Homo sapiens ETS2, Protein C-ets-2

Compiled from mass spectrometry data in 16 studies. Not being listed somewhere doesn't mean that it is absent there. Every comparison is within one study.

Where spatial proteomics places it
- mitochondrion (UniProt gives nucleus) — NCI-H2009 cells

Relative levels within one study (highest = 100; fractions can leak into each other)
- HPB-ALL cells 100, REH cells 75, NALL-1 cells 72, ALL-PO cells 68, down to MOLT-14 cells 16

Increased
- triciribine (6 h) vs DMSO (6 h) — human ALL-SIL T-cell acute lymphoblastic leukemia cells — 2× (n=4)
- alpha variant SARS-CoV-2 (7 days) vs not infected — human Calu-3 lung adenocarcinoma cells — 1.4× (n=3)
- Sendai virus infection vs uninfected — subcellular fractions of human fibroblast cells — 1.8× (n=3)
- vaccinia virus 4 h vs 18 h mock — human HFFF-TERT fibroblasts — 1.9× (n=3)
- vaccinia virus 6 h vs 18 h mock — human HFFF-TERT fibroblasts — 2.1× (n=3)
- vaccinia virus vs mock, both with AraC for 6 h — human HFFF-TERT fibroblasts — 1.8× (n=3)
- NCGC-6782 (1 µM, 24 h) vs DMSO — human HT-1080 cells — 3.5× (n=4)
- 8 uM Bortezomib (4 h) vs untreated, proliferative cells — human IMR90 lung fibroblasts — 3.7× (n=4)
- 8 uM Bortezomib (4 h) vs untreated, senescent cells — human IMR90 lung fibroblasts — 4× (n=4)
- erdafitinib-resistant vs parental — human JMSU1 bladder cancer cells — 3.9× (n=3)
- PRLX-93936 (500 nM, 6 h) vs DMSO — human PANC-1 pancreatic cancer cells — 3.8× (n=2)
- PRLX-93936 (500 nM, 10 h) vs DMSO — human PANC-1 pancreatic cancer cells — 3.2× (n=3)

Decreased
- gefitinib (48 h) vs untreated, both with BCL6 siRNA — human A431 epidermoid carcinoma cells — 1.5× (n=3)
- differentiated cells vs stem cells — differentiated epithelial cells of human colon organoids grown in vitro vs stem cells of human colon organoids grown in vitro — 2.1× (n=3)
- IFN-γ (48 h) vs no IFN-γ, both with negative control siRNA — human NCI-H1944 lung adenocarcinoma cells — 1.4× (n=3)
- RMC-7977 (168 h) vs DMSO — human PANC-1 pancreatic cancer cells — 2.5× (n=3)
- compound T (48 h) vs DMSO — human PC3 cells — 2× (n=3)
- hypoxia vs normoxia, both at pH 6.4 — human SW1222 colorectal cancer cells — 2.3× (n=3)
- acidic pH 6.4 vs pH 7.4, both in hypoxia — human SW1222 colorectal cancer cells — 2× (n=3)

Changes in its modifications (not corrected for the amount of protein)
- S310 phosphorylation (P15036): brigatinib (2.5 µM, 1 h) vs untreated — human OVCAR-8 ovarian cancer cells — 2.5× lower (n=3)